**Eggerthella lenta DSM 2243 culture supernatant versus uninoculated EDM1 medium with 10 mM acetate, 50 h**

The type strain of Eggerthella lenta was grown anaerobically for 50 hours in defined EDM1 medium containing 10 mM acetate, which this species uses as a key carbon source. Its culture supernatant was compared with sterile medium of the same composition. The bacterium does not metabolize sugars and makes ATP by breaking down arginine to citrulline and ornithine.

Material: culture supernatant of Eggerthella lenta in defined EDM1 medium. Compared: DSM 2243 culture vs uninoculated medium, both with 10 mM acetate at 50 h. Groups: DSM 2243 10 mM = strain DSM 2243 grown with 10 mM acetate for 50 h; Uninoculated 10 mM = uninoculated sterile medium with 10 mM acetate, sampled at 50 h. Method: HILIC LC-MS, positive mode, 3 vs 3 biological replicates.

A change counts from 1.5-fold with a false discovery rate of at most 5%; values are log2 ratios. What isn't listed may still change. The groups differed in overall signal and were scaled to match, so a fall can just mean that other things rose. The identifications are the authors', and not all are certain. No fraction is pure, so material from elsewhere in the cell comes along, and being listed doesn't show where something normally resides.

Of 92 compounds tested, 14 were higher and 4 lower in “DSM 2243 10 mM” than in “Uninoculated 10 mM”.

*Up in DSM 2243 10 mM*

| name | log2 ratio | same direction in |
| --- | --- | --- |
| Glutamine | +5.1 | 3/3 |
| Nicotinamide riboside | +5.1 | 3/3 |
| Ornithine | +3.9 | 3/3 |
| Deoxycytidine | +3.6 | 3/3 |
| Thymine | +3.5 | 3/3 |
| N-Acetyltryptophan | +3.4 | 3/3 |
| Indoleacetic acid | +3.2 | 3/3 |
| Citrulline | +2.9 | 3/3 |
| 5'-Methylthioadenosine | +2.2 | 3/3 |
| Glutamic acid | +2.0 | 3/3 |
| N2-Acetyllysine | +2.0 | 3/3 |
| Lysine | +1.1 | 3/3 |
| Homocitrulline | +0.9 | 3/3 |

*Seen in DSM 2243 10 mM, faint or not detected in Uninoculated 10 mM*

| compound | replicates detected |
| --- | --- |
| Inosine | 3/3 |

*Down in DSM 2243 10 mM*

| compound | log2 ratio | same direction in |
| --- | --- | --- |
| Arg-Phe | -5.5 | 3/3 |
| Guanine | -4.1 | 3/3 |
| Glu-Pro | -2.9 | 3/3 |
| Adenine | -2.0 | 3/3 |

Glutamine, nicotinamide riboside and ornithine show the largest gains. Indoleacetic acid and N-acetyltryptophan, both tryptophan derivatives, also accumulate. Arg-Phe and guanine are depleted from the medium.